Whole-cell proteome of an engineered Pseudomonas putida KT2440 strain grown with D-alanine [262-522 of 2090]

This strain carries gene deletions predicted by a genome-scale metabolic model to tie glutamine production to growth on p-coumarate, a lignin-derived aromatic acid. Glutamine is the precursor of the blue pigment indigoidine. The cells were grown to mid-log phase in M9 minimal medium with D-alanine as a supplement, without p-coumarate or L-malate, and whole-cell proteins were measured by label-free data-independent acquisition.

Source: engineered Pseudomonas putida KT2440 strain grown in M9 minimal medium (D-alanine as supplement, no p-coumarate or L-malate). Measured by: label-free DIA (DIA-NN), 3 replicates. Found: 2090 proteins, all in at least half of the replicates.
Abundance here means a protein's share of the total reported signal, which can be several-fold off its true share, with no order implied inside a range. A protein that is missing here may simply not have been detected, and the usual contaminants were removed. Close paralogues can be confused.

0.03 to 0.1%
Acetyl-coenzyme A carboxylase carboxyl transferase subunit alpha (accA) [Q88MG4]; Acetyl-coenzyme A carboxylase carboxyl transferase subunit beta (accD) [Q88LD9]; acdA [Q88H69]; Isocitrate lyase (aceA) [Q88FI0]; acnA [Q88L24]; Transcriptional regulatory protein AlgP (algP) [Q88RD8]; Aminotransferase (amaC) [Q88GX7]; AMP nucleosidase (amn) [Q88DP5]; Acetylglutamate kinase (argB) [P59300]; Acetylornithine aminotransferase (argD) [P59319]; Argininosuccinate lyase (argH) [P59618].
3-phosphoshikimate 1-carboxyvinyltransferase (aroA) [Q88M05]; Phospho-2-dehydro-3-deoxyheptonate aldolase (aroF-I) [Q88KG6]; ATP synthase subunit delta (atpH) [Q88BX1]; Outer membrane protein assembly factor BamA (bamA) [Q88MH2]; Outer membrane protein assembly factor BamB (bamB) [Q88PJ4]; Dihydrolipoamide acetyltransferase component of pyruvate dehydrogenase complex (bkdB) [Q88EQ0]; Beta-ketothiolase BktB (bktB) [Q88GH0]; braF [Q88NR7]; Cold shock protein CapB (capB) [Q88NV5]; Choline / betaine / carnitine ABC transporter-substrate binding protein (cbcX) [Q88R38]; Curved DNA-binding protein (cbpA) [Q88DH7].
Cytochrome c oxidase subunit, cbb3-type (ccoO-I) [Q88F48]; Quinone reductase (chrR) [Q88FF8]; ATP-dependent Clp protease proteolytic subunit (clpP) [Q88KJ0]; Phosphopantetheine adenylyltransferase (coaD) [Q88CQ7]; Protein CobW (cobW) [Q88H57]; Cytosine deaminase / isoguanine deaminase (codA) [Q88I13]; Transcriptional dual regulator / CysB-O-acetyl-L-serine (cysB) [Q88KG3]; Sulfate adenylyltransferase subunit 2 (cysD) [Q88NA9]; serine-type D-Ala-D-Ala carboxypeptidase (dacA) [Q88DM2]; 4-hydroxy-tetrahydrodipicolinate synthase (dapA) [Q88NH2]; 4-hydroxy-tetrahydrodipicolinate reductase (dapB) [Q88DU4].
N-succinyl-L,L-diaminopimelate aminotransferase alternative (dapC) [Q88MI3]; 2,3,4,5-tetrahydropyridine-2,6-dicarboxylate N-succinyltransferase (dapD) [Q88MP1]; Catabolic D-arginine dehydrogenase, FAD-dependent (dauA) [Q88KP4]; 5-aminopentanamidase (davA) [Q88QV2]; Tryptophan 2-monooxygenase (davB) [Q88QV1]; ATP-dependent RNA helicase DeaD (deaD) [Q88LR1]; GTPase Der (der) [Q88PJ3]; RNA polymerase-binding transcription factor DksA (dksA) [Q88DX5]; Chaperone protein DnaJ (dnaJ) [Q88DU3]; Dipeptide ABC transporter-periplasmic binding protein (dppA-II) [Q88PG6]; Periplasmic dipeptide transport protein (dppA-IV) [Q88C98].
ABC-type dipeptide transporter (dppD) [Q88PH1]; Phosphogluconate dehydratase (edd) [Q88P43]; 3-hydroxydecanoyl-[acyl-carrier-protein] dehydratase (fabA) [Q88FC4]; Malonyl CoA-acyl carrier protein transacylase (fabD) [Q88LL7]; Fatty acid oxidation complex subunit alpha (fadB) [Q88L02]; fadD [Q88EB7]; Acyl-coenzyme A dehydrogenase (fadE) [Q88LN6]; Fructose-1,6-bisphosphatase class 1 (fbp) [Q88CY9]; Signal recognition particle protein (ffh) [Q88MV7]; Motility protein fimV (fimV) [Q88LE1]; Peptidyl-prolyl cis-trans isomerase (fklB-II) [Q88M60].
Cell division protein FtsA (ftsA) [Q88N72]; Ferric uptake regulation protein (fur) [Q88DT9]; Elongation factor G 2 (fusB) [Q88FI4]; UTP--glucose-1-phosphate uridylyltransferase (galU) [Q88GA4]; gap-1 [Q88P44]; Glutamyl-tRNA(Gln) amidotransferase subunit A (gatA) [Q88PB9]; Aspartyl/glutamyl-tRNA(Asn/Gln) amidotransferase subunit B (gatB) [Q88PC0]; Quinoprotein glucose dehydrogenase (gcd) [Q88MX4]; Glycine cleavage system H protein 2 (gcvH2) [Q88CI8]; Aminomethyltransferase (gcvT) [Q88CI7]; Glutamate dehydrogenase (gdhA) [Q88Q23].
Glutathione hydrolase proenzyme (ggt) [Q88E09]; Alpha-1,4-glucan:maltose-1-phosphate maltosyltransferase (glgE) [Q88FM9]; Glutamine--fructose-6-phosphate aminotransferase [isomerizing] (glmS) [Q88BX8]; Bifunctional protein GlmU (glmU) [Q88BX6]; Bifunctional glutamine synthetase adenylyltransferase/adenylyl-removing enzyme (glnE) [Q88QZ4]; Glutamine--tRNA ligase (glnS) [Q88IU5]; Glutamate synthase (NADPH) beta subunit (gltD) [Q88CV5]; Glutamate--tRNA ligase (gltX) [Q88LF6]; Glycine--tRNA ligase alpha subunit (glyQ) [Q88RR8]; Glutathione reductase (gor) [Q88GA5]; 2,3-bisphosphoglycerate-independent phosphoglycerate mutase (gpmI) [Q88CX4].
Transcription elongation factor GreA (greA) [Q88DU7]; Glutaredoxin (grxD) [Q88NX2]; Mannose/glucose ABC transporter, glucose-binding periplasmic protein (gtsA) [Q88P38]; Delta-aminolevulinic acid dehydratase (hemB) [Q88IT6]; Glutamate-1-semialdehyde 2,1-aminomutase (hemL) [Q88DP0]; hemY [Q88RE2]; 1-(5-phosphoribosyl)-5-[(5-phosphoribosylamino)methylideneamino] imidazole-4-carboxamide isomerase (hisA) [Q88R42]; Histidinol dehydrogenase (hisD) [P59400]; ATP phosphoribosyltransferase (hisG) [Q88P87]; Histidine--tRNA ligase (hisS) [Q88PJ6]; ATP phosphoribosyltransferase regulatory subunit (hisZ) [Q88DD7].
Homoserine dehydrogenase (hom) [Q88MU8]; DNA-binding protein HU-alpha (hupA) [Q88C70]; DNA-binding protein HU, form N (hupN) [Q88P78]; Integration host factor subunit alpha (ihfA) [P0A126]; ilvN [Q88DY9]; Translation initiation factor IF-3 (infC) [Q88K26]; Cysteine desulfurase IscS (iscS) [Q88PK8]; Octaprenyl diphosphate synthase (ispB) [Q88Q11]; 4-hydroxy-3-methylbut-2-en-1-yl diphosphate synthase (flavodoxin) (ispG) [Q88PJ7]; Isovaleryl-CoA dehydrogenase, mitochondrial (ivd) [Q88FM5]; Catalase (katA) [Q88QK9].
DNA ligase (ligA) [Q88F25]; High-affinity branched-chain amino acid transport ATP-binding protein (livF-II) [Q88DG2]; lon-1 [Q88MX5]; LPS-assembly lipoprotein LptE (lptE) [Q88DN0]; Diaminopimelate decarboxylase (lysA-I) [Q88L58]; Methylenetetrahydrofolate reductase (metF) [Q88D51]; Methionine synthase (metH) [Q88KB5]; Septum site-determining protein MinD (minD) [Q88M42]; methylmalonate-semialdehyde dehydrogenase (CoA acylating) (mmsA-II) [Q88E01]; UDP-N-acetylmuramate--L-alanyl-gamma-D-glutamyl-meso-2,6-diaminoheptandioate ligase (mpl) [Q88QE7]; Cell shape-determining protein MreB (mreB) [Q88PB7].
N-acetylmuramic acid 6-phosphate phosphatase (mupP) [Q88M11]; UDP-N-acetylglucosamine 1-carboxyvinyltransferase (murA) [Q88P88]; UDP-N-acetylmuramoyl-L-alanyl-D-glutamate--2,6-diaminopimelate ligase (murE) [Q88N81]; UDP-N-acetylmuramoyl-tripeptide--D-alanyl-D-alanine ligase (murF) [Q88N80]; NH(3)-dependent NAD(+) synthetase (nadE) [Q88DF6]; Ribonucleoside-diphosphate reductase subunit beta (nrdB) [Q88NN0]; NADH-quinone oxidoreductase subunit F (nuoF) [Q88FH3]; Transcription termination/antitermination protein NusG (nusG) [Q88QP6]; Organic hydroperoxide resistance protein (ohr) [Q88LR9]; ompH [Q88MH1]; DNA-binding dual transcriptional regulator OmpR (ompR) [Q88R87].
Probable chromosome-partitioning protein ParB (parB) [P0A151]; Medium chain aldehyde dehydrogenase (patD) [Q88MT7]; Ubiquinol-cytochrome c reductase iron-sulfur subunit (petA) [Q88N95]; Ubiquinol--cytochrome c reductase, cytochrome c1 (petC) [Q88N93]; Phosphoglucomutase (pgm) [Q88GY7]; Poly(3-hydroxyalkanoate) polymerase 1 (phaA) [Q88D25]; Phenylalanine--tRNA ligase alpha subunit (pheS) [Q88K23]; Two component system DNA-binding transcriptional dual regulator (phoP) [Q88NM1]; Regulatory protease (pmbA) [Q88PA8]; potG [Q88CK1]; Peptidyl-prolyl cis-trans isomerase (ppiB) [Q88IU6].
Polyphosphate kinase (ppk) [Q88CG4]; Pyrimidine/purine nucleoside phosphorylase (ppnP) [Q88F51]; Exopolyphosphatase (ppx) [Q88CG5]; TIGR02647 family protein (PP_0181) [Q88RE9]; Uroporphyrin-III C-methyltransferase (PP_0188) [Q88RE3]; Peroxidase (PP_0235) [Q88R98]; AsmA domain-containing protein (PP_0287) [Q88R47]; Polyamine ABC transporter, periplasmic polyamine-binding protein (PP_0412) [Q88QS6]; Acetyltransferase, GNAT family (PP_0541) [Q88QF3]; DUF2333 family protein (PP_0564) [Q88QD0]; 3-oxoacyl-(Acyl-carrier-protein) reductase (PP_0581) [Q88QB3].
endopeptidase La (PP_0680) [Q88Q18]; Aminopeptidase (PP_0750) [Q88PU8]; Medium-chain-fatty-acid CoA ligase (PP_0763) [Q88PT5]; Imelysin-like domain-containing protein (PP_0913) [Q88PD7]; OmpA family protein (PP_1121) [Q88NT3]; Acetolactate synthase (PP_1157) [Q877U6]; Lipoprotein (PP_1238) [Q88NH1]; Z-ring associated protein G (PP_1309) [Q88NA3]; Probable periplasmic serine endoprotease DegP-like (PP_1430) [Q88MY8]; Alginate biosynthesis protein AlgA (PP_1776) [Q88M00]; Glycosyl transferase (PP_1786) [Q88LZ0].
Tetratricopeptide repeat protein (PP_1787) [Q88LY9]; Aldolase/synthase (PP_1791) [Q88LY5]; Enoyl-CoA hydratase/isomerase family protein (PP_1845) [Q88LT2]; 4-hydroxy-tetrahydrodipicolinate synthase (PP_2036) [Q88L99]; DUF883 domain-containing protein (PP_2105) [Q88L30]; Universal stress protein (PP_2132) [Q88L05]; Chromosome partitioning protein ParA (PP_2161) [Q88KX8]; enoyl-CoA hydratase (PP_2217) [Q88KS2]; Uncharacterized protein (PP_2292) [Q88KJ8]; Periplasmic chaperone PpiD (PP_2304) [Q88KI6]; L,D-TPase catalytic domain-containing protein (PP_2320) [Q88KH0].
Peptidase M14 domain-containing protein (PP_2364) [Q88KC6]; Oxidoreductase, short-chain dehydrogenase/reductase family (PP_2507) [Q88JY6]; Saccharopine dehydrogenase (PP_2928) [Q88IS1]; Uncharacterized protein (PP_3106) [Q88I93]; Rhs-related protein (PP_3108) [Q88I91]; Heat shock protein, HSP20 family (PP_3234) [Q88HW9]; Universal stress protein family (PP_3288) [Q88HR5]; 3-hydroxyisobutyryl-CoA hydrolase (PP_3491) [Q88H70]; Amino acid transporter, periplasmic amino acid-binding protein (PP_3558) [Q88H07]; Uncharacterized protein (PP_3611) [Q88GV6]; AMP nucleosidase (PP_3662) [Q88GQ6].
Transcriptional regulator MvaT, P16 subunit (PP_3693) [Q88GM8]; H-NS family protein MvaT (PP_3765) [Q88GF9]; Methyltransferase domain-containing protein (PP_3777) [Q88GE7]; Uncharacterized protein (PP_3785) [Q88GD9]; C4-dicarboxylate ABC transporter (PP_3954) [Q88FX3]; Dienelactone hydrolase family protein (PP_4178) [Q88FC0]; Electron transfer flavoprotein-ubiquinone oxidoreductase (PP_4203) [Q88F95]; Putative NAD(P)H nitroreductase (PP_4506) [Q88EF9]; Beta-ketodecanoyl-(Acyl-carrier-protein) synthase (PP_4545) [Q88EC1]; ATPase, AAA family (PP_4573) [Q88E93]; Membrane-bound lytic murein transglycosylase (PP_4798) [Q88DM7].
Carbamoyltransferase (PP_4944) [Q88D83]; UPF0312 protein PP_4981 (PP_4981) [Q88D47]; Amino acid ABC transporter, periplasmic amino acid-binding protein (PP_5024) [Q88D05]; SPOR domain-containing protein (PP_5077) [Q88CV3]; DUF4399 domain-containing protein (PP_5156) [Q88CM4]; Cytochrome c5 (PP_5267) [Q88CB4]; Signal transduction protein (PP_5311) [Q88C72]; Tim44-like domain-containing protein (PP_5353) [Q88C30]; Fatty acid methyltransferase (PP_5365) [Q88C18]; Uncharacterized protein (PP_5391) [Q88BZ2]; Beta-propeller fold lactonase family protein (PP_5392) [Q88BZ1].
N(4)-bis(aminopropyl)spermidine synthase C-terminal domain-containing protein (PP_5395) [Q88BY9]; Tail-specific protease prc (prc) [Q88M55]; Gamma-glutamyl phosphate reductase (proA) [Q88DL4]; Glutamate 5-kinase (proB) [Q88Q07]; 2-methylisocitrate lyase (prpB) [Q88KF6]; Phosphonate transport system-binding protein (ptxB) [Q88PM6]; Adenylosuccinate lyase (purB) [Q88FR7]; Phosphoribosylaminoimidazole-succinocarboxamide synthase (purC) [Q88NG9]; Phosphoribosylamine--glycine ligase (purD) [Q88DK2]; N5-carboxyaminoimidazole ribonucleotide mutase (purE) [Q88C47]; Amidophosphoribosyltransferase (purF) [Q88LD5].
Bifunctional purine biosynthesis protein PurH (purH) [Q88DK3]; Bifunctional protein PutA (putA) [Q88D80]; Aspartate carbamoyltransferase catalytic subunit (pyrB) [Q88D30]; pyrC [Q88D29]; RNA polymerase-associated protein RapA (rapA) [Q88NR0]; Recombination-associated protein RdgC (rdgC) [Q88M72]; Protein RecA (recA) [Q88ME4]; GTP pyrophosphokinase (relA) [Q88MB8]; ATP-dependent RNA helicase RhlE (rhlE) [Q88D48]; 3,4-dihydroxy-2-butanone 4-phosphate synthase (ribAB-I) [Q88QH7]; 6,7-dimethyl-8-ribityllumazine synthase (ribH) [Q88QH6].
rmlB [Q88LZ1]; Large ribosomal subunit protein uL30 (rpmD) [Q88QL7]; Large ribosomal subunit protein bL32 (rpmF) [Q88LL9]; Large ribosomal subunit protein bL33 (rpmG) [Q88CA0]; Large ribosomal subunit protein bL35 (rpmI) [Q88K25]; RNA polymerase sigma factor RpoS (rpoS) [Q88ME8]; DNA-directed RNA polymerase subunit omega (rpoZ) [Q88C82]; Small ribosomal subunit protein uS15 (rpsO) [Q88DV9]; Protein-export protein SecB (secB) [Q88CX7]; Protein translocase subunit SecD (secD) [Q88PL5]; Phosphoserine phosphatase (serB) [Q88DB8].
Phosphoserine aminotransferase (serC) [Q88M07]; Peptidyl-prolyl cis-trans isomerase (slyD) [Q88PS2]; Glutamylpolyamine synthetase (spuB) [Q88CJ7]; Polyamine:pyruvate transaminase (spuC-II) [Q88CJ8]; Spermidine/putrescine ABC transporter-periplasmic subunit (spuE) [Q88CK0]; 3-mercaptopyruvate sulfurtransferase (sseA) [Q88CR2]; Soluble pyridine nucleotide transhydrogenase (sthA) [Q88KY8]; Inositol-1-monophosphatase (suhB) [Q88PL2]; Chaperone SurA (surA) [Q88QT4]; Syringomycin biosynthesis enzyme 2 (syrB) [Q88GE1]; Transaldolase (tal) [Q88KX1].
Queuine tRNA-ribosyltransferase (tgt) [Q88PL7]; Threonine--tRNA ligase (thrS) [Q88K27]; Tol-Pal system protein TolB (tolB) [P0A173]; DNA topoisomerase 1 (topA) [Q88KZ9]; Tryptophan synthase alpha chain (trpA) [Q88RP7]; Tryptophan synthase beta chain (trpB) [Q88RP6]; Indole-3-glycerol phosphate synthase (trpC) [Q88QR6]; Tryptophan--tRNA ligase (trpS) [Q88NA1]; Toluene tolerance protein (ttg2D) [Q88P91]; Tyrosine--tRNA ligase (tyrS) [Q88QQ2]; Ubiquinone/menaquinone biosynthesis C-methyltransferase UbiE (ubiE) [Q88D17].
vacB [Q88DE6]; Hydrolase (ycaC-I) [Q88PY7]; Ribosome-binding ATPase YchF (ychF) [Q88PX9]; Polyamine ABC transporter, periplasmic polyamine-binding protein (ydcS) [Q88MT2]; Alpha-2-macroglobulin (yfhM) [Q88QC4]; Transcriptional accessory protein (yhgF) [Q88R88]; Translation-related protein (yhiI) [Q88CH5]; Cell division protein ZipA (zipA) [Q88F24].